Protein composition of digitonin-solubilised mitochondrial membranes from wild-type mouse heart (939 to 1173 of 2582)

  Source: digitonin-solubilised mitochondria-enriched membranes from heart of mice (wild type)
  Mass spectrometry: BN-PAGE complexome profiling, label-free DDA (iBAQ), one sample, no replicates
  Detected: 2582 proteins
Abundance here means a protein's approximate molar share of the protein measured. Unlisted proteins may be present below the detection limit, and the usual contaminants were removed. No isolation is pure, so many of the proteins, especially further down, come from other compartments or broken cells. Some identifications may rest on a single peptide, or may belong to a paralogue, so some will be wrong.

939. Tfrc, Transferrin receptor protein 1 [Q62351] — 14 ppm, annotated in: cell membrane and melanosome
940. Mrps23, Small ribosomal subunit protein mS23 [Q8VE22] — 14 ppm, annotated in: mitochondrion
941. Pdlim1, PDZ and LIM domain protein 1 [O70400] — 14 ppm, annotated in: cytoplasm and cytoskeleton
942. Vps26a, Vacuolar protein sorting-associated protein 26A [P40336] — 14 ppm, annotated in: cytoplasm and endosome membrane
943. Cct4, T-complex protein 1 subunit delta [P80315] — 14 ppm, annotated in: cytoplasm and melanosome
944. Cops7a, COP9 signalosome complex subunit 7a [Q9CZ04] — 14 ppm, annotated in: cytoplasm and nucleus
945. Uqcc1, Ubiquinol-cytochrome-c reductase complex assembly factor 1 [A6PWX9] — 14 ppm
946. Sqor, Sulfide:quinone oxidoreductase, mitochondrial [Q9R112] — 14 ppm, annotated in: mitochondrion
947. Rpl8, Large ribosomal subunit protein uL2 [P62918] — 14 ppm, annotated in: cytoplasm
948. Rpl17, Large ribosomal subunit protein uL22 [Q9CPR4] — 14 ppm, annotated in: cytoplasm
949. Set, Protein SET [A2BE93] — 14 ppm
950. Nudt2, Bis(5'-nucleosyl)-tetraphosphatase [asymmetrical] [P56380] — 14 ppm
951. Poldip2, Polymerase delta-interacting protein 2 [Q91VA6] — 14 ppm, annotated in: mitochondrion and nucleus
952. Rpl27, Large ribosomal subunit protein eL27 [P61358] — 13 ppm, annotated in: cytoplasm and cytosol
953. Ap2s1, AP-2 complex subunit sigma [P62743] — 13 ppm, annotated in: cell membrane and membrane
954. Bzw2, eIF5-mimic protein 1 [Q91VK1] — 13 ppm, annotated in: cytoplasm
955. Srsf3, Serine/arginine-rich splicing factor 3 [P84104] — 13 ppm, annotated in: nucleus and cytoplasm
956. Rsu1, Ras suppressor protein 1 [Q9D031] — 13 ppm
957. Mrps7, Small ribosomal subunit protein uS7m [Q80X85] — 13 ppm, annotated in: mitochondrion
958. Blvra, Biliverdin reductase A [Q9CY64] — 13 ppm, annotated in: cytoplasm and cytosol
959. Rps5, 40S ribosomal protein S5 [D3YYM6] — 13 ppm
960. Slc27a1, Long-chain fatty acid transport protein 1 [Q60714] — 13 ppm, annotated in: cell membrane and mitochondrion
961. Sgcd, Delta-sarcoglycan [A2ACH6] — 13 ppm
962. Atic, Bifunctional purine biosynthesis protein ATIC [Q9CWJ9] — 13 ppm, annotated in: cytoplasm and cytosol
963. Apoa2, Apolipoprotein A-II [P09813] — 13 ppm, annotated in: secreted
964. Plin4, Perilipin-4 [O88492] — 13 ppm, annotated in: cell membrane and cytoplasm
965. Cap2, Adenylyl cyclase-associated protein 2 [Q9CYT6] — 13 ppm, annotated in: cell membrane
966. Fam136a, Protein FAM136A [Q9CR98] — 13 ppm
967. Mrpl23, Large ribosomal subunit protein uL23m [O35972] — 13 ppm, annotated in: mitochondrion
968. Rab12, Ras-related protein Rab-12 [A2CG35] — 13 ppm
969. Coa5, Cytochrome c oxidase assembly factor 5 [Q99M07] — 13 ppm
970. Sgca, Alpha-sarcoglycan [P82350] — 13 ppm, annotated in: cell membrane and sarcolemma
971. Myl4, Myosin light chain 4 [A2A6Q8] — 13 ppm
972. Anxa1, Annexin A1 [P10107] — 13 ppm, annotated in: nucleus and cytoplasm
973. Card19, Caspase recruitment domain-containing protein 19 [Q9D1I2] — 13 ppm, annotated in: endoplasmic reticulum and mitochondrion
974. Gbe1, 1,4-alpha-glucan-branching enzyme [F6ZHD8] — 13 ppm
975. Lyrm9, LYR motif-containing protein 9 [E9PX24] — 13 ppm
976. Mrrf, Ribosome-recycling factor, mitochondrial [Q9D6S7] — 13 ppm, annotated in: mitochondrion
977. Bax, Apoptosis regulator BAX [A0A1B0GT81] — 13 ppm
978. Psmb5, Proteasome subunit beta type-5 [O55234] — 13 ppm, annotated in: cytoplasm and nucleus
979. Kyat1, Kynurenine--oxoglutarate transaminase 1 [Q8BTY1] — 13 ppm, annotated in: cytoplasm and cytosol
980. Cd47, Leukocyte surface antigen CD47 [Q61735] — 13 ppm, annotated in: cell membrane
981. Fhl1, Four and a half LIM domains 1, isoform CRA_b [A2AEX8] — 13 ppm
982. Mrps30, Large ribosomal subunit protein mL65 [Q9D0G0] — 12 ppm, annotated in: mitochondrion
983. Mpst, 3-mercaptopyruvate sulfurtransferase [Q99J99] — 12 ppm, annotated in: cytoplasm and mitochondrion
984. Pura, Transcriptional activator protein Pur-alpha [P42669] — 12 ppm, annotated in: nucleus
985. Impa1, Inositol-1-monophosphatase [Q924B0] — 12 ppm
986. Acsf2, Medium-chain acyl-CoA ligase ACSF2, mitochondrial [Q8VCW8] — 12 ppm, annotated in: mitochondrion
987. Rps2, 40S ribosomal protein S2 [D3YVC1] — 12 ppm
988. Mrps26, Small ribosomal subunit protein mS26 [Q80ZS3] — 12 ppm, annotated in: mitochondrion
989. Gypc, Glycophorin-C [F7D1I5] — 12 ppm
990. Psmc5, 26S proteasome regulatory subunit 8 [P62196] — 12 ppm, annotated in: cytoplasm and nucleus
991. Mrpl10, Large ribosomal subunit protein uL10m [Q3TBW2] — 12 ppm, annotated in: mitochondrion
992. Sgcg, Gamma-sarcoglycan [P82348] — 12 ppm, annotated in: cell membrane and sarcolemma
993. Tcp1, T-complex protein 1 subunit alpha [P11983] — 12 ppm, annotated in: cytoplasm and cytosol
994. Ccdc127, Coiled-coil domain-containing protein 127 [Q3TC33] — 12 ppm
995. Smim12, Small integral membrane protein 12 [Q78RX3] — 12 ppm, annotated in: membrane
996. Tax1bp3, Tax1-binding protein 3 [Q9DBG9] — 12 ppm, annotated in: cytoplasm and nucleus
997. Psmd11, 26S proteasome non-ATPase regulatory subunit 11 [Q8BG32] — 12 ppm
998. Dnaja4, DnaJ homolog subfamily A member 4 [Q9JMC3] — 12 ppm, annotated in: membrane
999. Endog, Endonuclease G, mitochondrial [O08600] — 12 ppm, annotated in: mitochondrion
1000. Cpped1, Serine/threonine-protein phosphatase CPPED1 [Q8BFS6] — 12 ppm, annotated in: cytoplasm
1001. Uqcc4, Ubiquinol-cytochrome c reductase complex assembly factor 4 [Q6RUT7] — 12 ppm, annotated in: mitochondrion
1002. Rab35, Ras-related protein Rab-35 [Q6PHN9] — 12 ppm, annotated in: cell membrane and membrane
1003. Psmc4, 26S proteasome regulatory subunit 6B [P54775] — 12 ppm, annotated in: cytoplasm and nucleus
1004. Hspg2, Basement membrane-specific heparan sulfate proteoglycan core protein [E9PZ16] — 11 ppm
1005. Cmbl, Carboxymethylenebutenolidase homolog [Q8R1G2] — 11 ppm, annotated in: cytoplasm and cytosol
1006. Actr1a, Alpha-centractin [P61164] — 11 ppm, annotated in: cytoplasm and cytoskeleton
1007. Cps1, Carbamoyl-phosphate synthase [ammonia], mitochondrial [Q8C196] — 11 ppm, annotated in: mitochondrion and nucleus
1008. Mrpl45, Large ribosomal subunit protein mL45 [Q9D0Q7] — 11 ppm, annotated in: mitochondrion
1009. Nit1, Deaminated glutathione amidase [Q8VDK1] — 11 ppm, annotated in: mitochondrion and cytoplasm
1010. Dnaja2, DnaJ homolog subfamily A member 2 [Q9QYJ0] — 11 ppm, annotated in: membrane
1011. Fech, Ferrochelatase, mitochondrial [P22315] — 11 ppm, annotated in: mitochondrion
1012. Nutf2, Nuclear transport factor 2 [P61971] — 11 ppm, annotated in: cytoplasm and cytosol
1013. Bola1, BolA-like protein 1 [Q9D8S9] — 11 ppm, annotated in: mitochondrion
1014. Dync1h1, Cytoplasmic dynein 1 heavy chain 1 [Q9JHU4] — 11 ppm, annotated in: cytoplasm and cytoskeleton
1015. Fermt2, Fermitin family homolog 2 [Q8CIB5] — 11 ppm, annotated in: cytoplasm and cell cortex
1016. Usp5, Ubiquitinyl hydrolase 1 [Q3U4W8] — 11 ppm
1017. Pgd, 6-phosphogluconate dehydrogenase, decarboxylating [Q9DCD0] — 11 ppm, annotated in: cytoplasm
1018. Pitpna, Phosphatidylinositol transfer protein alpha isoform [J3QQ30] — 11 ppm
1019. Sh3bgrl3, SH3 domain-binding glutamic acid-rich-like protein 3 [Q91VW3] — 11 ppm, annotated in: cytoplasm and cytosol
1020. Mtpn, Myotrophin [P62774] — 11 ppm, annotated in: cytoplasm and nucleus
1021. Them4, Acyl-coenzyme A thioesterase THEM4 [Q3UUI3] — 11 ppm, annotated in: cell membrane and cell projection
1022. Copz1, Coatomer subunit zeta-1 [P61924] — 11 ppm, annotated in: cytoplasm and Golgi
1023. Eif4h, Eukaryotic translation initiation factor 4H [Q9WUK2] — 11 ppm, annotated in: cytoplasm and perinuclear region
1024. Akr1a1, Aldo-keto reductase family 1 member A1 [Q9JII6] — 11 ppm, annotated in: cytoplasm and cytosol
1025. Rab8a, Ras-related protein Rab-8A [P55258] — 11 ppm, annotated in: cell membrane and Golgi
1026. Isca2, Iron-sulfur cluster assembly 2 homolog, mitochondrial [A0A1Y7VK19] — 11 ppm
1027. Gnpat, Dihydroxyacetone phosphate acyltransferase [P98192] — 11 ppm, annotated in: peroxisome
1028. Rplp0, Large ribosomal subunit protein uL10 [P14869] — 11 ppm, annotated in: nucleus and cytoplasm
1029. Plin2, Perilipin-2 [P43883] — 11 ppm, annotated in: membrane and lipid droplet
1030. Dctn2, Dynactin subunit 2 [Q99KJ8] — 10 ppm, annotated in: cytoplasm and cytoskeleton
1031. Sirt3, NAD-dependent protein deacetylase sirtuin-3 [Q8R104] — 10 ppm, annotated in: mitochondrion and cytoplasm
1032. Psmd7, 26S proteasome non-ATPase regulatory subunit 7 [P26516] — 10 ppm
1033. Vapa, Vesicle-associated membrane protein-associated protein A [Q9WV55] — 10 ppm, annotated in: endoplasmic reticulum and cell membrane
1034. F2, Prothrombin [P19221] — 10 ppm
1035. Picalm, Phosphatidylinositol-binding clathrin assembly protein [Q7M6Y3] — 10 ppm, annotated in: cell membrane and membrane
1036. Pafah1b1, Platelet-activating factor acetylhydrolase IB subunit beta [P63005] — 10 ppm, annotated in: cytoplasm and cytoskeleton
1037. Calu, Calumenin [O35887] — 10 ppm, annotated in: endoplasmic reticulum and Golgi
1038. Arhgdib, Rho GDP-dissociation inhibitor 2 [Q61599] — 10 ppm, annotated in: cytoplasm and cytosol
1039. Ube2d3, Ubiquitin-conjugating enzyme E2 D3 [A0A0G2JE32] — 10 ppm
1040. Comt, Catechol O-methyltransferase [O88587] — 10 ppm, annotated in: cytoplasm and cell membrane
1041. Acot9, Acyl-coenzyme A thioesterase 9, mitochondrial [Q9R0X4] — 10 ppm, annotated in: mitochondrion
1042. Uchl1, Ubiquitin carboxyl-terminal hydrolase isozyme L1 [Q9R0P9] — 10 ppm, annotated in: cytoplasm and endoplasmic reticulum
1043. Mrps17, Small ribosomal subunit protein uS17m [Q9CQE3] — 10 ppm, annotated in: mitochondrion
1044. Lclat1, Lysocardiolipin acyltransferase 1 [Q3UN02] — 10 ppm, annotated in: endoplasmic reticulum
1045. Gstm5, Glutathione S-transferase [E9PVM7] — 10 ppm
1046. Erp29, Endoplasmic reticulum resident protein 29 [P57759] — 10 ppm, annotated in: endoplasmic reticulum and melanosome
1047. Cd34, Hematopoietic progenitor cell antigen CD34 [Q64314] — 10 ppm, annotated in: membrane
1048. Msrb3, Methionine sulfoxide reductase B3 [A0A0R4J139] — 10 ppm
1049. Mrps18b, 28S ribosomal protein S18b, mitochondrial [G3UYQ9] — 10 ppm
1050. Mrps28, Small ribosomal subunit protein bS1m [Q9CY16] — 10 ppm, annotated in: mitochondrion
1051. Pgm5, Phosphoglucomutase-like protein 5 [Q8BZF8] — 10 ppm, annotated in: cell junction and adherens junction
1052. Ebp, 3-beta-hydroxysteroid-Delta(8),Delta(7)-isomerase [A2AC29] — 10 ppm
1053. Mrpl48, 39S ribosomal protein L48, mitochondrial [A0A140LHT6] — 9.9 ppm
1054. Eef1b2, Eukaryotic translation elongation factor 1 beta 2 [A0A087WS46] — 9.9 ppm
1055. Cp, Ceruloplasmin [G3X9T8] — 9.9 ppm
1056. Gpi, Glucose-6-phosphate isomerase [P06745] — 9.9 ppm, annotated in: cytoplasm and secreted
1057. Mrps12, 28S ribosomal protein S12, mitochondrial [E9PUY1] — 9.8 ppm
1058. Bak1, Bcl-2 homologous antagonist/killer [O08734] — 9.8 ppm, annotated in: mitochondrion
1059. Lamtor4, Ragulator complex protein LAMTOR4 [Q8CF66] — 9.7 ppm, annotated in: lysosome
1060. Slc25a10, Mitochondrial dicarboxylate carrier [Q9QZD8] — 9.7 ppm, annotated in: mitochondrion
1061. Ppid, Peptidyl-prolyl cis-trans isomerase D [Q9CR16] — 9.7 ppm, annotated in: cytoplasm and nucleus
1062. Acta2, Actin, aortic smooth muscle [P62737] — 9.7 ppm, annotated in: cytoplasm and cytoskeleton
1063. Acot7, Cytosolic acyl coenzyme A thioester hydrolase [E9PYH2] — 9.6 ppm
1064. Dut, Deoxyuridine 5'-triphosphate nucleotidohydrolase [Q9CQ43] — 9.6 ppm, annotated in: nucleus
1065. Vkorc1, Vitamin K epoxide reductase complex subunit 1 [Q9CRC0] — 9.5 ppm, annotated in: endoplasmic reticulum
1066. Wipi1, WD repeat domain phosphoinositide-interacting protein 1 [Q8R3E3] — 9.5 ppm, annotated in: Golgi and endosome
1067. Rbm24, RNA-binding protein 24 [D3Z4I3] — 9.4 ppm, annotated in: nucleus and cytoplasm
1068. Prkag1, 5'-AMP-activated protein kinase subunit gamma-1 [O54950] — 9.4 ppm
1069. Slc25a34, Solute carrier family 25 member 34 [A2ADF7] — 9.4 ppm, annotated in: mitochondrion
1070. Oma1, Metalloendopeptidase OMA1, mitochondrial [Q9D8H7] — 9.4 ppm, annotated in: mitochondrion
1071. Pabpc4, Polyadenylate-binding protein [Q91YZ8] — 9.4 ppm
1072. Rpl27a, Large ribosomal subunit protein uL15 [P14115] — 9.3 ppm, annotated in: cytoplasm
1073. Tollip, Toll-interacting protein [Q8C5G6] — 9.3 ppm
1074. QNG1, Queuosine 5'-phosphate N-glycosylase/hydrolase [G3X8U3] — 9.3 ppm
1075. Kif5b, Kinesin-1 heavy chain [Q61768] — 9.2 ppm, annotated in: cytoplasm and cytoskeleton
1076. Rpl31, 60S ribosomal protein L31 [A0A0A6YX26] — 9.2 ppm
1077. Tigar, Fructose-2,6-bisphosphatase TIGAR [Q8BZA9] — 9.2 ppm, annotated in: cytoplasm and nucleus
1078. Bpgm, Bisphosphoglycerate mutase [P15327] — 9.2 ppm
1079. Tmx4, Thioredoxin-related transmembrane protein 4 [A2ARI0] — 9.2 ppm
1080. As3mt, Arsenite methyltransferase [Q91WU5] — 9.2 ppm, annotated in: cytoplasm and cytosol
1081. Pet100, MCG13005, isoform CRA_c [A0A140LIS7] — 9.2 ppm
1082. Ldah, Lipid droplet-associated hydrolase [A0A0F6AIX6] — 9.2 ppm
1083. Gpt, Alanine aminotransferase 1 [Q8QZR5] — 9.1 ppm, annotated in: cytoplasm
1084. Memo1, Protein MEMO1 [Q91VH6] — 9.1 ppm
1085. Tmem126b, Complex I assembly factor TMEM126B, mitochondrial [Q9D1R1] — 9.1 ppm, annotated in: mitochondrion
1086. Mrpl53, Large ribosomal subunit protein mL53 [Q9D1H8] — 9.1 ppm, annotated in: mitochondrion
1087. Tbrg4, FAST kinase domain-containing protein 4 [Q91YM4] — 9.1 ppm, annotated in: mitochondrion
1088. Strap, Serine-threonine kinase receptor-associated protein [Q9Z1Z2] — 9 ppm, annotated in: cytoplasm and nucleus
1089. Rps15, 40S ribosomal protein S15 [D3YTQ9] — 9 ppm
1090. Nfu1, NFU1 iron-sulfur cluster scaffold homolog, mitochondrial [A0A0N4SUH8] — 9 ppm
1091. Kars1, Lysine--tRNA ligase [Q99MN1] — 8.9 ppm, annotated in: cytoplasm and cytosol
1092. Cfd, Complement factor D [P03953] — 8.9 ppm, annotated in: secreted
1093. Sh3glb1, Endophilin-B1 [A0A0G2JEC4] — 8.9 ppm
1094. Nudt3, Diphosphoinositol polyphosphate phosphohydrolase 1 [H3BLR8] — 8.9 ppm
1095. Sfxn3, Sideroflexin-3 [Q91V61] — 8.9 ppm, annotated in: mitochondrion
1096. Parl, Presenilin-associated rhomboid-like protein, mitochondrial [Q5XJY4] — 8.9 ppm, annotated in: mitochondrion and nucleus
1097. Cops4, COP9 signalosome complex subunit 4 [O88544] — 8.8 ppm, annotated in: cytoplasm and nucleus
1098. Ephx1, Epoxide hydrolase [E9PWK1] — 8.8 ppm
1099. Aco1, Cytoplasmic aconitate hydratase [P28271] — 8.8 ppm, annotated in: cytoplasm and cytosol
1100. Nfs1, Cysteine desulfurase [Q9Z1J3] — 8.7 ppm, annotated in: mitochondrion
1101. Gfer, FAD-linked sulfhydryl oxidase ALR [P56213] — 8.7 ppm, annotated in: mitochondrion
1102. Lamp2, Lysosome-associated membrane glycoprotein 2 [P17047] — 8.7 ppm, annotated in: lysosome and endosome membrane
1103. Aldh1l2, Mitochondrial 10-formyltetrahydrofolate dehydrogenase [Q8K009] — 8.6 ppm, annotated in: mitochondrion
1104. Erlin2, Erlin-2 [Q8BFZ9] — 8.6 ppm, annotated in: endoplasmic reticulum
1105. Tuba1a, Tubulin alpha-1A chain [P68369] — 8.5 ppm, annotated in: cytoplasm and cytoskeleton
1106. Sypl1, Synaptophysin-like protein 1 [O09117] — 8.5 ppm, annotated in: cytoplasmic vesicle membrane and melanosome
1107. Ttc38, Tetratricopeptide repeat protein 38 [A3KMP2] — 8.5 ppm
1108. Mydgf, Myeloid-derived growth factor [Q9CPT4] — 8.5 ppm, annotated in: secreted and endoplasmic reticulum
1109. Dpp3, Dipeptidyl peptidase 3 [Q99KK7] — 8.4 ppm, annotated in: cytoplasm and cytosol
1110. Gripap1, GRIP1-associated protein 1 [A2AEW9] — 8.4 ppm
1111. Pdxk, Pyridoxal kinase [Q8K183] — 8.4 ppm, annotated in: cytoplasm and cytosol
1112. Hnrnpa1, Heterogeneous nuclear ribonucleoprotein A1 [Q5EBP8] — 8.4 ppm
1113. Rnpep, Aminopeptidase B [Q8VCT3] — 8.4 ppm, annotated in: secreted
1114. Fam213a, Redox-regulatory protein FAM213A [D3Z252] — 8.4 ppm
1115. Pmm2, Phosphomannomutase 2 [Q9Z2M7] — 8.4 ppm, annotated in: cytoplasm
1116. Mrpl32, Large ribosomal subunit protein bL32m [Q9DCI9] — 8.4 ppm, annotated in: mitochondrion
1117. Dhrs11, Dehydrogenase/reductase SDR family member 11 [Q3U0B3] — 8.3 ppm, annotated in: secreted
1118. Mapre2, Microtubule-associated protein RP/EB family member 2 [D3YYK8] — 8.3 ppm
1119. Pea15, Astrocytic phosphoprotein PEA-15 [Q62048] — 8.3 ppm, annotated in: cytoplasm
1120. Hbb-bh1, Hemoglobin subunit beta-H1 [P04444] — 8.3 ppm
1121. Ganab, Neutral alpha-glucosidase AB [Q8BHN3] — 8.2 ppm, annotated in: endoplasmic reticulum and Golgi
1122. 0610037L13Rik, RIKEN cDNA 0610037L13 gene [A2A8E2] — 8.2 ppm
1123. Rps6, Small ribosomal subunit protein eS6 [P62754] — 8.2 ppm, annotated in: cytoplasm and nucleus
1124. Capn2, Calpain-2 catalytic subunit [O08529] — 8.2 ppm, annotated in: cytoplasm and cell membrane
1125. Gps1, COP9 signalosome complex subunit 1 [Q3MIA8] — 8.1 ppm
1126. Mrpl43, 39S ribosomal protein L43, mitochondrial [Q5RL20] — 8.1 ppm
1127. Lman2, Vesicular integral-membrane protein VIP36 [Q9DBH5] — 8.1 ppm, annotated in: Golgi
1128. Snca, Alpha-synuclein [O55042] — 8.1 ppm, annotated in: cytoplasm and membrane
1129. Sec22b, Vesicle-trafficking protein SEC22b [E9Q6R3] — 8.1 ppm
1130. Pm20d2, Xaa-Arg dipeptidase [A3KG59] — 8.1 ppm
1131. Rbpms, RNA-binding protein with multiple-splicing [T1ECW4] — 8.1 ppm
1132. Slc44a2, Choline transporter-like protein 2 [Q8BY89] — 8.1 ppm, annotated in: cell membrane and mitochondrion
1133. Tmem205, Transmembrane protein 205 [A0A1L1SSA8] — 8 ppm
1134. Anp32e, Acidic leucine-rich nuclear phosphoprotein 32 family member E [E9Q5H2] — 8 ppm
1135. Fxn, Frataxin, mitochondrial [O35943] — 8 ppm, annotated in: mitochondrion and cytoplasm
1136. Rbbp7, Histone-binding protein RBBP7 [Q60973] — 8 ppm, annotated in: nucleus
1137. Atp2b1, Plasma membrane calcium-transporting ATPase 1 [G5E829] — 8 ppm, annotated in: cell membrane and basolateral cell membrane
1138. Chmp6, Charged multivesicular body protein 6 [P0C0A3] — 7.9 ppm, annotated in: endomembrane system and endosome membrane
1139. Cops2, COP9 signalosome complex subunit 2 [P61202] — 7.9 ppm, annotated in: cytoplasm and nucleus
1140. Psmd12, 26S proteasome non-ATPase regulatory subunit 12 [Q9D8W5] — 7.9 ppm
1141. Rab3gap2, Rab3 GTPase-activating protein non-catalytic subunit [A0A0A6YWM5] — 7.8 ppm
1142. Ppp1r7, Protein phosphatase 1 regulatory subunit 7 [Q3UM45] — 7.8 ppm, annotated in: nucleus
1143. Coq4, Ubiquinone biosynthesis protein COQ4 homolog, mitochondrial [Q8BGB8] — 7.8 ppm, annotated in: mitochondrion
1144. 1700021F05Rik, Protein 1700021F05Rik [D3Z316] — 7.8 ppm
1145. Por, NADPH--cytochrome P450 reductase [P37040] — 7.8 ppm, annotated in: endoplasmic reticulum
1146. Psmd2, 26S proteasome non-ATPase regulatory subunit 2 [Q8VDM4] — 7.8 ppm
1147. Sh3bgrl, Adapter Sh3bgrl [Q9JJU8] — 7.7 ppm, annotated in: cytoplasm and cytosol
1148. Sdhaf1, Succinate dehydrogenase assembly factor 1, mitochondrial [Q3U276] — 7.7 ppm, annotated in: mitochondrion
1149. Mrps16, Small ribosomal subunit protein bS16m [Q9CPX7] — 7.6 ppm, annotated in: mitochondrion
1150. Pfdn4, Prefoldin 4 [E9Q4Q8] — 7.6 ppm
1151. Ndufaf5, Arginine-hydroxylase NDUFAF5, mitochondrial [A2APY7] — 7.6 ppm, annotated in: mitochondrion
1152. Crip1, Cysteine-rich protein 1 [A0A0G2JEK2] — 7.5 ppm
1153. Pcx, Pyruvate carboxylase [G5E8R3] — 7.5 ppm
1154. Kpnb1, Importin subunit beta-1 [P70168] — 7.5 ppm, annotated in: cytoplasm and nucleus
1155. Eif4a1, Eukaryotic initiation factor 4A-I [P60843] — 7.5 ppm, annotated in: cytoplasm and perinuclear region
1156. Mrpl21, Large ribosomal subunit protein bL21m [Q9D1N9] — 7.5 ppm, annotated in: mitochondrion
1157. Txndc5, Thioredoxin domain-containing protein 5 [A0A0R4J1Y7] — 7.4 ppm
1158. Pnp, Purine nucleoside phosphorylase [Q543K9] — 7.4 ppm
1159. Dynlt3, Dynein light chain Tctex-type 3 [P56387] — 7.4 ppm, annotated in: nucleus and cytoplasm
1160. Cfh, Complement factor H [E9Q8I0] — 7.4 ppm
1161. Gng12, Guanine nucleotide-binding protein subunit gamma [A0A0N4SVT3] — 7.4 ppm
1162. Gorasp2, Golgi reassembly stacking protein 2, isoform CRA_d [A2ATI9] — 7.4 ppm
1163. Camk2d, Calcium/calmodulin-dependent protein kinase type II subunit delta [E9Q1V9] — 7.4 ppm
1164. Slc29a1, Equilibrative nucleoside transporter 1 [Q9JIM1] — 7.3 ppm, annotated in: basolateral cell membrane and apical cell membrane
1165. Vapb, Vesicle-associated membrane protein, associated protein B and C [Q8BH80] — 7.3 ppm
1166. Mrps27, Small ribosomal subunit protein mS27 [Q8BK72] — 7.3 ppm, annotated in: cytoplasm and mitochondrion
1167. Txndc12, Thioredoxin domain-containing protein 12 [Q9CQU0] — 7.2 ppm, annotated in: endoplasmic reticulum
1168. Psmd13, 26S proteasome non-ATPase regulatory subunit 13 [E9Q5I9] — 7.2 ppm
1169. Scamp2, Secretory carrier-associated membrane protein 2 [Q9ERN0] — 7.2 ppm, annotated in: Golgi and recycling endosome membrane
1170. Txnrd1, Thioredoxin reductase 1, cytoplasmic [Q9JMH6] — 7.2 ppm, annotated in: cytoplasm
1171. Rad23a, UV excision repair protein RAD23 homolog A [Q3TN85] — 7.2 ppm
1172. Pts, 6-pyruvoyl tetrahydrobiopterin synthase [Q9R1Z7] — 7.2 ppm
1173. Acp6, Lysophosphatidic acid phosphatase type 6 [Q8BP40] — 7.2 ppm, annotated in: mitochondrion